== Chlamydomonas reinhardtii NADP-mdh Malate dehydrogenase (NADP(+)) ==

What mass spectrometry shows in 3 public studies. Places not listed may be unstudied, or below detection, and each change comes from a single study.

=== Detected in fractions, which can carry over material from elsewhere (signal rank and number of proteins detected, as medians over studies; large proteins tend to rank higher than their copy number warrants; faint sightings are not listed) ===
* cultured cells, thylakoids — rank 250 of 2200 (1 study)
* cultured cells, membranes — rank 320 of 1800 (1 study)

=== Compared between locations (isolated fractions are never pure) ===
* chloroplast membrane fractions from Chlamydomonas reinhardtii cells; low-density membrane vs thylakoid membrane: 6.5× higher (n=2)